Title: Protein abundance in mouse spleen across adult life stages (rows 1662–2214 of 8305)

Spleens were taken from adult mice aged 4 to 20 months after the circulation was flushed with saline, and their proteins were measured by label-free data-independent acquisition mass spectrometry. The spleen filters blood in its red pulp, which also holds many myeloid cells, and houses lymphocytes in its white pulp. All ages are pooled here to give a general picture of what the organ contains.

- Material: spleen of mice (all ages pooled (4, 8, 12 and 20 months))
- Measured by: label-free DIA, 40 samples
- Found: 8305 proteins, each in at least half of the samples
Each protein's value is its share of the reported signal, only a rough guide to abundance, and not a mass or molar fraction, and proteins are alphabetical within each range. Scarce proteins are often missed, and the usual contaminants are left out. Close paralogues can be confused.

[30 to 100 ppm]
gene_name,protein
1700037H04Rik,RIKEN cDNA 1700037H04 gene
2210010C04Rik,RIKEN cDNA 2210010C04 gene
4931406C07Rik,RIKEN cDNA 4931406C07 gene
Aak1,AP2-associated protein kinase 1
Abce1,ATP-binding cassette sub-family E member 1
Abcf2,ATP-binding cassette sub-family F member 2
Abhd12,Lysophosphatidylserine lipase ABHD12
Abhd14b,Putative protein-lysine deacylase ABHD14B
Abraxas2,BRISC complex subunit Abraxas 2
Acad9,"Complex I assembly factor ACAD9, mitochondrial"
Acat2,"Acetyl-CoA acetyltransferase, cytosolic"
Acsl1,Long-chain-fatty-acid--CoA ligase 1
Acss1,"Acetyl-coenzyme A synthetase 2-like, mitochondrial"
Adgre1,Adhesion G protein-coupled receptor E1
Adprs,ADP-ribosylhydrolase ARH3
Agk,"Acylglycerol kinase, mitochondrial"
Ago2,Protein argonaute-2
Aimp2,Aminoacyl tRNA synthase complex-interacting multifunctional protein 2
Akap8,A-kinase anchor protein 8
Akr1b10,"Aldo-keto reductase family 1, member B10 (aldose reductase)"
Akr1b8,Aldose reductase-related protein 2
Akr1c13,Aldo-keto reductase family 1 member C13
Akr1e2,"1,5-anhydro-D-fructose reductase"
Aldh16a1,Aldehyde dehydrogenase family 16 member A1
Aldh18a1,Delta-1-pyrroline-5-carboxylate synthase
Aldh1l1,Cytosolic 10-formyltetrahydrofolate dehydrogenase
Aldh3a2,Aldehyde dehydrogenase family 3 member A2
Aldh6a1,"Methylmalonate-semialdehyde/malonate-semialdehyde dehydrogenase [acylating], mitochondrial"
Alg2,"Alpha-1,3/1,6-mannosyltransferase ALG2"
Amdhd2,N-acetylglucosamine-6-phosphate deacetylase
Ankfy1,Rabankyrin-5
Ankle2,Ankyrin repeat and LEM domain-containing protein 2
Ap1g1,AP-1 complex subunit gamma-1
Apbb1ip,Amyloid beta A4 precursor protein-binding family B member 1-interacting protein
Apmap,Adipocyte plasma membrane-associated protein
Apoa4,Apolipoprotein A-IV
Apool,MICOS complex subunit Mic27
Arhgap4,Rho GTPase-activating protein 4
Arhgef2,Rho guanine nucleotide exchange factor 2
Arl8a,ADP-ribosylation factor-like protein 8A
Arrb2,Beta-arrestin-2
Arsb,Arylsulfatase B
As3mt,Arsenite methyltransferase
Ash2l,Set1/Ash2 histone methyltransferase complex subunit ASH2
Asl,Argininosuccinate lyase
Atp1b2,Sodium/potassium-transporting ATPase subunit beta-2
Atp5mj,"ATP synthase F(0) complex subunit j, mitochondrial"
Atp6ap1,V-type proton ATPase subunit S1
Atp6v1c1,V-type proton ATPase subunit C 1
Atp6v1h,V-type proton ATPase subunit H
Atxn2l,Ataxin-2-like protein
Auh,"Methylglutaconyl-CoA hydratase, mitochondrial"
Bacc1,BPTF-associated chromatin complex component 1
Bak1,Bcl-2 homologous antagonist/killer
Bank1,B-cell scaffold protein with ankyrin repeats
Bcl7b,B-cell CLL/lymphoma 7 protein family member B
Bicra,BRD4-interacting chromatin-remodeling complex-associated protein
Bid,BH3-interacting domain death agonist
Blnk,B-cell linker protein
Bpnt1,"3'(2'),5'-bisphosphate nucleotidase 1"
Btk,Tyrosine-protein kinase BTK
C4b,Complement C4-B
Cab39,Calcium-binding protein 39
Cab39l,Calcium-binding protein 39-like
Cast,Calpastatin
Cav1,Caveolin-1
Ccdc25,Coiled-coil domain-containing protein 25
Cd22,B-cell receptor CD22
Cd2ap,CD2-associated protein
Cd48,CD48 antigen
Cd5,T-cell surface glycoprotein CD5
Cd79b,B-cell antigen receptor complex-associated protein beta chain
Cds2,Phosphatidate cytidylyltransferase 2
Cela2a,Chymotrypsin-like elastase family member 2A
Celf1,CUGBP Elav-like family member 1
Chchd2,Coiled-coil-helix-coiled-coil-helix domain-containing protein 2
Cherp,Calcium homeostasis endoplasmic reticulum protein
Chmp1a,Charged multivesicular body protein 1a
Chmp2a,Charged multivesicular body protein 2a
Chordc1,Cysteine and histidine-rich domain-containing protein 1
Chtop,Chromatin target of PRMT1 protein
Cisd1,CDGSH iron-sulfur domain-containing protein 1
Clca3a1,Calcium-activated chloride channel regulator 3A-1
Clns1a,Methylosome subunit pICln
Clpp,"ATP-dependent Clp protease proteolytic subunit, mitochondrial"
Cltb,Clathrin light chain B
Cmbl,Carboxymethylenebutenolidase homolog
Cnn1,Calponin-1
Cnpy4,Protein canopy homolog 4
Col18a1,Collagen alpha-1(XVIII) chain
Col4a1,Collagen alpha-1(IV) chain
Colgalt1,Procollagen galactosyltransferase 1
Cops4,COP9 signalosome complex subunit 4
Cops5,COP9 signalosome complex subunit 5
Cpsf1,Cleavage and polyadenylation specificity factor subunit 1
Cpsf2,Cleavage and polyadenylation specificity factor subunit 2
Cpt1a,"Carnitine O-palmitoyltransferase 1, liver isoform"
Creb1,Cyclic AMP-responsive element-binding protein 1
Crk,Adapter molecule crk
Cryzl1,Quinone oxidoreductase-like protein 1
Csde1,Cold shock domain-containing protein E1
Csnk1a1,Casein kinase I isoform alpha
Csrp2,Cysteine and glycine-rich protein 2
Cst3,Cystatin-C
Cstf2,Cleavage stimulation factor subunit 2
Cstf3,Cleavage stimulation factor subunit 3
Ctbp1,C-terminal-binding protein 1
Ctnna1,Catenin alpha-1
Ctnnd1,Catenin delta-1
Ctps2,CTP synthase 2
Cul1,Cullin-1
Cyria,CYFIP-related Rac1 interactor A
Cyth4,Cytohesin-4
Dbt,"Lipoamide acyltransferase component of branched-chain alpha-keto acid dehydrogenase complex, mitochondrial"
Dctn1,Dynactin subunit 1
Dctn3,Dynactin subunit 3
Dctn6,Dynactin subunit 6
Dcun1d1,DCN1-like protein 1
Ddx19a,ATP-dependent RNA helicase DDX19A
Ddx23,RNA helicase
Denr,Density-regulated protein
Dguok,"Deoxyguanosine kinase, mitochondrial"
Diaph1,Protein diaphanous homolog 1
Dnajc13,DnaJ heat shock protein family (Hsp40) member C13
Dnajc7,DnaJ homolog subfamily C member 7
Dnm3,Dynamin-3
Dnttip2,Deoxynucleotidyltransferase terminal-interacting protein 2
Dock11,Dedicator of cytokinesis protein 11
Dock4,Dedicator of cytokinesis protein 4
Dpm1,Dolichol-phosphate mannosyltransferase subunit 1
Dpy30,Protein dpy-30 homolog
Drap1,Dr1-associated corepressor
Dusp3,Dual specificity protein phosphatase 3
Dync1li1,Cytoplasmic dynein 1 light intermediate chain 1
Dynll2,"Dynein light chain 2, cytoplasmic"
Edf1,Endothelial differentiation-related factor 1
Ehd2,EH domain-containing protein 2
Ehd3,EH domain-containing protein 3
Eif1,Eukaryotic translation initiation factor 1
Eif1a,Eukaryotic translation initiation factor 1A
Eif4a2,Eukaryotic initiation factor 4A-II
Eif4g2,Eukaryotic translation initiation factor 4 gamma 2
Emd,Emerin
Eml3,Echinoderm microtubule-associated protein-like 3
Endod1,Endonuclease domain-containing 1 protein
Eng,Endoglin
Eno3,Beta-enolase
Ensa,Alpha-endosulfine
Eps15,Epidermal growth factor receptor substrate 15
Exosc10,Exosome complex component 10
Exosc6,Exosome complex component MTR3
Exosc8,Exosome complex component RRP43
Exosc9,Exosome complex component RRP45
F13a1,Coagulation factor XIII A chain
Faf2,FAS-associated factor 2
Fam107b,Protein FAM107B
Fam25a,Protein FAM25A
Fam98b,Protein FAM98B
Farsa,Phenylalanine--tRNA ligase alpha subunit
Fat1,FAT atypical cadherin 1
Fbn1,Fibrillin-1
Fdps,Farnesyl pyrophosphate synthase
Fgr,Tyrosine-protein kinase Fgr
Fip1l1,Pre-mRNA 3'-end-processing factor FIP1
Fkbp5,Peptidyl-prolyl cis-trans isomerase FKBP5
Flii,Protein flightless-1 homolog
Flnc,Filamin-C
Flot1,Flotillin-1
Fn3krp,Ketosamine-3-kinase
Foxk1,Forkhead box protein K1
Fscn1,Fascin
Fubp3,Far upstream element (FUSE)-binding protein 3
Fxr1,RNA-binding protein FXR1
Fyb1,FYN-binding protein 1
Gale,UDP-glucose 4-epimerase
Galk1,Galactokinase
Galk2,N-acetylgalactosamine kinase
Gapvd1,GTPase-activating protein and VPS9 domain-containing protein 1
Gatm,"Glycine amidinotransferase, mitochondrial"
Gbp7,Guanylate-binding protein 7
Gc,Vitamin D-binding protein
Gclc,Glutamate--cysteine ligase catalytic subunit
Gcn1,Stalled ribosome sensor GCN1
Ggt5,Glutathione hydrolase 5 proenzyme
Git2,ARF GTPase-activating protein GIT2
Glg1,Golgi apparatus protein 1
Glipr2,Golgi-associated plant pathogenesis-related protein 1
Gls,"Glutaminase kidney isoform, mitochondrial"
Gltp,Glycolipid transfer protein
Glul,Glutamine synthetase
Glyr1,Cytokine-like nuclear factor N-PAC
Gmppa,Mannose-1-phosphate guanylyltransferase regulatory subunit alpha
Gng10,Guanine nucleotide-binding protein G(I)/G(S)/G(O) subunit gamma-10
Gorasp2,Golgi reassembly-stacking protein 2
Gp5,Platelet glycoprotein V
Gpd1,"Glycerol-3-phosphate dehydrogenase [NAD(+)], cytoplasmic"
Gps1,COP9 signalosome complex subunit 1
Gpsm3,G-protein-signaling modulator 3
Gss,Glutathione synthetase
Gstm5,Glutathione S-transferase Mu 5
Gstt2,Glutathione S-transferase theta-2
Gtpbp3,"5-taurinomethyluridine-[tRNA] synthase subunit GTPB3, mitochondrial"
Gucy1b1,Guanylate cyclase soluble subunit beta-1
H2-M3,"Histocompatibility 2, M region locus 3"
H2-Ob,"Histocompatibility 2, O region beta locus"
H2-Q10,"H-2 class I histocompatibility antigen, Q10 alpha chain"
H6pd,GDH/6PGL endoplasmic bifunctional protein
Hat1,Histone acetyltransferase type B catalytic subunit
Hdhd2,Haloacid dehalogenase-like hydrolase domain-containing protein 2
Hebp1,Heme-binding protein 1
Hemgn,Hemogen
Herc4,Probable E3 ubiquitin-protein ligase HERC4
Herpud1,Homocysteine-responsive endoplasmic reticulum-resident ubiquitin-like domain member 1 protein
Hgs,Hepatocyte growth factor-regulated tyrosine kinase substrate
Hibadh,"3-hydroxyisobutyrate dehydrogenase, mitochondrial"
Hk3,Hexokinase-3
Hmgcs2,"Hydroxymethylglutaryl-CoA synthase, mitochondrial"
Hmox2,Heme oxygenase 2
Hspa14,Heat shock 70 kDa protein 14
Hspa1b,Heat shock 70 kDa protein 1B
Htra2,"Serine protease HTRA2, mitochondrial"
Htt,Huntingtin
Huwe1,E3 ubiquitin-protein ligase HUWE1
Iars1,"Isoleucine--tRNA ligase, cytoplasmic"
Iars2,"Isoleucine--tRNA ligase, mitochondrial"
Ier3ip1,Immediate early response 3-interacting protein 1
Ifi211,Interferon-activable protein 211
Ighg3,Immunoglobulin heavy constant gamma 3
Igkv12-44,Immunoglobulin kappa variable 12-44
Igkv13-84,Immunoglobulin kappa chain variable 13-84
Igkv9-120,Immunoglobulin kappa chain variable 9-120
Iglc1,Immunoglobulin lambda constant 1
Iglc2,Ig lambda-2 chain C region
Iglv1,Immunoglobulin lambda variable 1
Igtp,Immunity-related GTPase family M protein 3
Ikzf1,DNA-binding protein Ikaros
Impdh2,Inosine-5'-monophosphate dehydrogenase 2
Inf2,Inverted formin-2
Ipo7,Importin-7
Irgm1,Immunity-related GTPase family M protein 1
Ist1,IST1 homolog
Itga5,Integrin alpha-5
Itga6,Integrin alpha-6
Itgam,Integrin alpha-M
Itih1,Inter-alpha-trypsin inhibitor heavy chain H1
Itih4,"Inter alpha-trypsin inhibitor, heavy chain 4"
Itsn2,Intersectin-2
Jagn1,Protein jagunal homolog 1
Jak1,Tyrosine-protein kinase JAK1
Jpt2,Jupiter microtubule associated homolog 2
Kbtbd11,Kelch repeat and BTB domain-containing protein 11
Kcnab2,Voltage-gated potassium channel subunit beta-2
Klhl31,Kelch-like protein 31
Kpna6,Importin subunit alpha-7
Krt19,"Keratin, type I cytoskeletal 19"
Lars1,"Leucine--tRNA ligase, cytoplasmic"
Lin7c,Protein lin-7 homolog C
Lonp1,"Lon protease homolog, mitochondrial"
Lpxn,Leupaxin
Lrpprc,"Leucine-rich PPR motif-containing protein, mitochondrial"
Lsm14a,Protein LSM14 homolog A
Luc7l3,Luc7-like protein 3
Ly6c1,Lymphocyte antigen 6C1
Lzic,Protein LZIC
Macf1,"Microtubule-actin cross-linking factor 1, isoforms 1/2/3/4"
Magt1,Dolichyl-diphosphooligosaccharide--protein glycosyltransferase subunit MAGT1
Man2a1,Alpha-mannosidase 2
Map1s,Microtubule-associated protein 1S
Mapk3,Mitogen-activated protein kinase 3
Mat2b,Methionine adenosyltransferase 2 subunit beta
Mcm4,DNA replication licensing factor MCM4
Mcm6,DNA replication licensing factor MCM6
Mcm7,DNA replication licensing factor MCM7
Mcts1,Malignant T-cell-amplified sequence 1
Mesd,LRP chaperone MESD
Metap1,Methionine aminopeptidase 1
Mettl7a1,Methyltransferase-like 7A1
Mfap1a/Mfap1b,Microfibrillar-associated protein 1A
Mfge8,Lactadherin
Mgll,Monoglyceride lipase
Mien1,Migration and invasion enhancer 1
Mmp9,Matrix metalloproteinase-9
Mmrn1,Multimerin-1
Mob4,MOB-like protein phocein
Mt-Cyb,Cytochrome b
Mtch2,Mitochondrial carrier homolog 2
Mtco1,Cytochrome c oxidase subunit 1
Mtnd1,NADH-ubiquinone oxidoreductase chain 1
Mtrex,Exosome RNA helicase MTR4
Mtx1,Metaxin-1
Myo1e,Unconventional myosin-Ie
Myo1f,Unconventional myosin-If
Naa50,N-alpha-acetyltransferase 50
Nagk,N-acetyl-D-glucosamine kinase
Nampt,Nicotinamide phosphoribosyltransferase
Nasp,Nuclear autoantigenic sperm protein
Nat10,RNA cytidine acetyltransferase
Ncbp2,Nuclear cap-binding protein subunit 2
Ncf1,Neutrophil cytosol factor 1
Ncln,BOS complex subunit NCLN
Ndufa9,"NADH dehydrogenase [ubiquinone] 1 alpha subcomplex subunit 9, mitochondrial"
Ndufab1,"Acyl carrier protein, mitochondrial"
Ndufb2,"NADH dehydrogenase [ubiquinone] 1 beta subcomplex subunit 2, mitochondrial"
Ndufb4,NADH dehydrogenase [ubiquinone] 1 beta subcomplex subunit 4
Ndufs5,NADH dehydrogenase [ubiquinone] iron-sulfur protein 5
Ndufs6,"NADH dehydrogenase [ubiquinone] iron-sulfur protein 6, mitochondrial"
Nedd4,E3 ubiquitin-protein ligase NEDD4
Nexn,Nexilin
Nipsnap2,Protein NipSnap homolog 2
Nipsnap3b,Protein NipSnap homolog 3B
Nit1,Deaminated glutathione amidase
Nit2,Omega-amidase NIT2
Nmi,N-myc-interactor
Npc1,NPC intracellular cholesterol transporter 1
Npepl1,Probable aminopeptidase NPEPL1
Npepps,Puromycin-sensitive aminopeptidase
Npl,N-acetylneuraminate lyase
Npm3,Nucleoplasmin-3
Nqo2,Ribosyldihydronicotinamide dehydrogenase [quinone]
Nrdc,Nardilysin
Nsun2,RNA cytosine C(5)-methyltransferase NSUN2
Nt5c3a,Cytosolic 5'-nucleotidase 3A
Nubp2,Cytosolic Fe-S cluster assembly factor NUBP2
Nup62,Nuclear pore glycoprotein p62
Nup93,Nuclear pore complex protein Nup93
Nup98,Nuclear pore complex protein Nup98-Nup96
Ogdhl,Oxoglutarate dehydrogenase (succinyl-transferring)
Ogfr,Opioid growth factor receptor
Ogt,UDP-N-acetylglucosamine--peptide N-acetylglucosaminyltransferase 110 kDa subunit
P2rx4,P2X purinoceptor 4
Pabpc4,Polyadenylate-binding protein
Paf1,RNA polymerase II-associated factor 1 homolog
Paox,Peroxisomal N(1)-acetyl-spermine/spermidine oxidase
Parp3,Protein mono-ADP-ribosyltransferase PARP3
Parva,Alpha-parvin
Pbdc1,Protein PBDC1
Pccb,"Propionyl-CoA carboxylase beta chain, mitochondrial"
Pcyt1a,Choline-phosphate cytidylyltransferase A
Pdcd5,Programmed cell death protein 5
Pdlim3,PDZ and LIM domain protein 3
Pds5a,Sister chromatid cohesion protein PDS5 homolog A
Pdxdc1,Pyridoxal-dependent decarboxylase domain-containing protein 1
Pdxk,Pyridoxal kinase
Pepd,Xaa-Pro dipeptidase
Pfdn5,Prefoldin subunit 5
Pfdn6,Prefoldin subunit 6
Pgk2,Phosphoglycerate kinase 2
Picalm,Phosphatidylinositol-binding clathrin assembly protein
Pik3cd,"Phosphatidylinositol 4,5-bisphosphate 3-kinase catalytic subunit delta isoform"
Pin4,Peptidyl-prolyl cis-trans isomerase NIMA-interacting 4
Pitpnb,Phosphatidylinositol transfer protein beta isoform
Pklr,Pyruvate kinase PKLR
Pla2g15,Lysosomal phospholipase A and acyltransferase
Plaa,Phospholipase A-2-activating protein
Plin3,Perilipin-3
Plp2,Proteolipid protein 2
Pls1,Plastin-1
Pnkp,Bifunctional polynucleotide phosphatase/kinase
Poldip3,Polymerase delta-interacting protein 3
Polr2b,DNA-directed RNA polymerase II subunit RPB2
Polr2c,DNA-directed RNA polymerase II subunit RPB3
Ppie,Peptidyl-prolyl cis-trans isomerase E
Ppil4,Peptidyl-prolyl cis-trans isomerase-like 4
Ppl,Periplakin
Ppp1r12a,Protein phosphatase 1 regulatory subunit 12A
Ppp1r14a,Protein phosphatase 1 regulatory subunit 14A
Ppp1r18,Phostensin
Ppp4c,Serine/threonine-protein phosphatase 4 catalytic subunit
Ppp5c,Serine/threonine-protein phosphatase 5
Ppp6c,Serine/threonine-protein phosphatase 6 catalytic subunit
Ppp6r1,Serine/threonine-protein phosphatase 6 regulatory subunit 1
Ppp6r3,Serine/threonine-protein phosphatase 6 regulatory subunit 3
Prex1,"Phosphatidylinositol 3,4,5-trisphosphate-dependent Rac exchanger 1 protein"
Prkaa1,5'-AMP-activated protein kinase catalytic subunit alpha-1
Prkar2a,cAMP-dependent protein kinase type II-alpha regulatory subunit
Prkca,Protein kinase C alpha type
Prmt5,Protein arginine N-methyltransferase 5
Prpf40a,Pre-mRNA-processing factor 40 homolog A
Prpsap1,Phosphoribosyl pyrophosphate synthase-associated protein 1
Prrc1,Protein PRRC1
Prss34,Mast cell protease-11
Prxl2a,Peroxiredoxin-like 2A
Psat1,Phosphoserine aminotransferase
Psmd4,26S proteasome non-ATPase regulatory subunit 4
Psme3,Proteasome activator complex subunit 3
Ptgr2,Prostaglandin reductase 2
Ptgr3,Prostaglandin reductase-3
Ptk2b,Protein-tyrosine kinase 2-beta
Ptpn11,Tyrosine-protein phosphatase non-receptor type 11
Pts,6-pyruvoyl tetrahydrobiopterin synthase
Pttg1ip,Pituitary tumor-transforming gene 1 protein-interacting protein
Pycr3,Pyrroline-5-carboxylate reductase 3
Pym1,Partner of Y14 and mago
Qki,KH domain-containing RNA-binding protein QKI
Rab11fip5,Rab11 family-interacting protein 5
Rab22a,Ras-related protein Rab-22A
Rab27b,Ras-related protein Rab-27B
Rab4b,Ras-related protein Rab-4B
Rab5a,Ras-related protein Rab-5A
Rab5b,Ras-related protein Rab-5B
Rabif,Guanine nucleotide exchange factor MSS4
Ranbp2,E3 SUMO-protein ligase RanBP2
Rangap1,Ran GTPase-activating protein 1
Rap1gds1,Rap1 GTPase-GDP dissociation stimulator 1
Rap2b,Ras-related protein Rap-2b
Rasa3,Ras GTPase-activating protein 3
Rasal3,RAS protein activator like-3
Rassf2,Ras association domain-containing protein 2
Rbm25,RNA-binding protein 25
Rbx1,E3 ubiquitin-protein ligase RBX1
Rel,Proto-oncogene c-Rel
Rexo2,"Oligoribonuclease, mitochondrial"
Rigi,Antiviral innate immune response receptor RIG-I
Rmdn1,Regulator of microtubule dynamics protein 1
Rnf114,E3 ubiquitin-protein ligase RNF114
Rnmt,mRNA cap guanine-N(7) methyltransferase
Rock1,Rho-associated protein kinase 1
Rp2,Protein XRP2
Rpa1,Replication protein A 70 kDa DNA-binding subunit
Rpa3,Replication protein A 14 kDa subunit
Rpp30,Ribonuclease P protein subunit p30
Rps6ka1,Ribosomal protein S6 kinase alpha-1
Rps6ka3,Ribosomal protein S6 kinase alpha-3
Rras,Ras-related protein R-Ras
RtcA,RNA 3'-terminal phosphate cyclase
Rufy1,RUN and FYVE domain-containing protein 1
Samm50,Sorting and assembly machinery component 50 homolog
Sar1a,Small COPII coat GTPase SAR1A
Sart3,"Spliceosome associated factor 3, U4/U6 recycling protein"
Scaf4,SR-related and CTD-associated factor 4
Scamp3,Secretory carrier-associated membrane protein 3
Scfd1,Sec1 family domain-containing protein 1
Scly,Selenocysteine lyase
Scpep1,Retinoid-inducible serine carboxypeptidase
Sdhc,"Succinate dehydrogenase cytochrome b560 subunit, mitochondrial"
Sdhd,"Succinate dehydrogenase [ubiquinone] cytochrome b small subunit, mitochondrial"
Sdr39u1,Epimerase family protein SDR39U1
Sec13,Protein SEC13 homolog
Sec23a,Protein transport protein Sec23A
Sec23ip,SEC23-interacting protein
Sec24c,"Sec24-related gene family, member C (S. cerevisiae)"
Selenof,Selenoprotein F
Selenot,Thioredoxin reductase-like selenoprotein T
Sema4b,Semaphorin-4B
Serpine2,Glia-derived nexin
Sf3a2,Splicing factor 3A subunit 2
Sf3a3,Splicing factor 3A subunit 3
Sf3b4,Splicing factor 3B subunit 4
Sf3b5,Splicing factor 3B subunit 5
Sgta,Small glutamine-rich tetratricopeptide repeat-containing protein alpha
Sh3gl1,Endophilin-A2
Sh3glb1,Endophilin-B1
Siglec1,Sialoadhesin
Sipa1,Signal-induced proliferation-associated protein 1
Skap2,Src kinase-associated phosphoprotein 2
Skic3,Superkiller complex protein 3
Slc14a1,Urea transporter 1
Slc25a1,"Tricarboxylate transport protein, mitochondrial"
Slc25a20,Mitochondrial carnitine/acylcarnitine carrier protein
Slc25a24,Mitochondrial adenyl nucleotide antiporter SLC25A24
Slc25a51,Mitochondrial nicotinamide adenine dinucleotide transporter SLC25A51
Slc39a7,Zinc transporter SLC39A7
Slc40a1,Ferroportin
Slpi,Antileukoproteinase
Smad3,Mothers against decapentaplegic homolog 3
Smap1,Stromal membrane-associated protein 1
Smarca4,SWI/SNF-related matrix-associated actin-dependent regulator of chromatin subfamily A member 4
Smarcb1,SWI/SNF-related matrix-associated actin-dependent regulator of chromatin subfamily B member 1
Smarcc1,SWI/SNF complex subunit SMARCC1
Smarcd2,SWI/SNF-related matrix-associated actin-dependent regulator of chromatin subfamily D member 2
Smchd1,Structural maintenance of chromosomes flexible hinge domain-containing protein 1
Snrpb2,U2 small nuclear ribonucleoprotein B''
Snw1,SNW domain-containing protein 1
Snx1,Sorting nexin-1
Snx18,Sorting nexin-18
Snx6,Sorting nexin-6
Son,Protein SON
Spag9,C-Jun-amino-terminal kinase-interacting protein 4
Spcs1,Signal peptidase complex subunit 1
Spn,Leukosialin
Sqor,"Sulfide:quinone oxidoreductase, mitochondrial"
Src,Proto-oncogene tyrosine-protein kinase Src
Srp68,Signal recognition particle subunit SRP68
Srp72,Signal recognition particle subunit SRP72
Srprb,Signal recognition particle receptor subunit beta
Srrm1,Serine/arginine repetitive matrix protein 1
Srsf11,Serine and arginine-rich-splicing factor 11
Srsf4,Serine/arginine-rich splicing factor 4
Srsf9,Serine/arginine-rich splicing factor 9
Stk26,Serine/threonine-protein kinase 26
Strap,Serine-threonine kinase receptor-associated protein
Strip1,Striatin-interacting protein 1
Strn,Striatin
Stt3b,Dolichyl-diphosphooligosaccharide--protein glycosyltransferase subunit STT3B
Stx12,Syntaxin-12
Stx4,Syntaxin-4
Stxbp2,Syntaxin-binding protein 2
Suox,"Sulfite oxidase, mitochondrial"
Supt5h,Transcription elongation factor SPT5
Susd2,Sushi domain-containing protein 2
Taok3,Serine/threonine-protein kinase TAO3
Tcirg1,V-type proton ATPase subunit a
Tgfb1i1,Transforming growth factor beta-1-induced transcript 1 protein
Tgfbi,Transforming growth factor-beta-induced protein ig-h3
Themis2,Protein THEMIS2
Thoc5,THO complex subunit 5 homolog
Thoc6,THO complex subunit 6 homolog
Timm10,Mitochondrial import inner membrane translocase subunit Tim10
Timm9,Mitochondrial import inner membrane translocase subunit Tim9
Tinagl1,Tubulointerstitial nephritis antigen-like
Tmed7,Transmembrane p24-trafficking protein 7
Tnfaip8l2,Tumor necrosis factor alpha-induced protein 8-like protein 2
Tomm20,Mitochondrial import receptor subunit TOM20 homolog
Tomm40,Mitochondrial import receptor subunit TOM40 homolog
Tomm5,Mitochondrial import receptor subunit TOM5 homolog
Tomm70,Mitochondrial import receptor subunit TOM70
Tor1a,Torsin-1A
Tpr,Nucleoprotein TPR
Trnt1,"CCA tRNA nucleotidyltransferase 1, mitochondrial"
Tsc22d1,TSC22 domain family protein 1
Ttc38,Tetratricopeptide repeat protein 38
Ttll12,Tubulin--tyrosine ligase-like protein 12
Tubal3,Tubulin alpha chain-like 3
Txndc12,Thioredoxin domain-containing protein 12
U2surp,U2 snRNP-associated SURP motif-containing protein
Uba6,Ubiquitin-like modifier-activating enzyme 6
Uba7,Ubiquitin-like modifier-activating enzyme 7
Ubap2l,Ubiquitin-associated protein 2-like
Ube2l6,Ubiquitin/ISG15-conjugating enzyme E2 L6
Ubxn7,UBX domain-containing protein 7
Uchl5,Ubiquitin carboxyl-terminal hydrolase isozyme L5
Ufc1,Ubiquitin-fold modifier-conjugating enzyme 1
Ufd1,Ubiquitin recognition factor in ER-associated degradation protein 1
Ugp2,UTP--glucose-1-phosphate uridylyltransferase
Unc93b1,Protein unc-93 homolog B1
Upf1,Regulator of nonsense transcripts 1
Usp39,Ubiquitin carboxyl-terminal hydrolase 39
Usp7,Ubiquitin carboxyl-terminal hydrolase 7
Usp9x,Ubiquitin carboxyl-terminal hydrolase 9X
Vamp5,Vesicle-associated membrane protein 5
Vapb,Vesicle-associated membrane protein-associated protein B
Vbp1,Prefoldin subunit 3
Vma21,Vacuolar ATPase assembly integral membrane protein Vma21
Vps25,Vacuolar protein-sorting-associated protein 25
Vps45,Vacuolar protein sorting-associated protein 45
Vps53,Vacuolar protein sorting-associated protein 53 homolog
Vtn,Vitronectin
Wbp2,WW domain-binding protein 2
Wdr12,Ribosome biogenesis protein WDR12
Xdh,Xanthine dehydrogenase/oxidase
Zbtb8os,Protein archease
Zc3hav1,Zinc finger CCCH-type antiviral protein 1
Zmpste24,CAAX prenyl protease 1 homolog